Gallus gallus NP_001006204.1, signal recognition particle subunit SRP68

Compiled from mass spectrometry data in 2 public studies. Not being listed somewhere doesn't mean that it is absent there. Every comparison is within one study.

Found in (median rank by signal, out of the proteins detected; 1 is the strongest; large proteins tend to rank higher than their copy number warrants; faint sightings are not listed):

DF-1 cells	#820 of 2800 (1 study)
DF-1 cells (Gallus gallus with Infectious bursal disease virus)	#930 of 2900 (1 study)
upper beak epithelium	#890 of 1500 (1 study)
egg tooth	#880 of 1400 (1 study)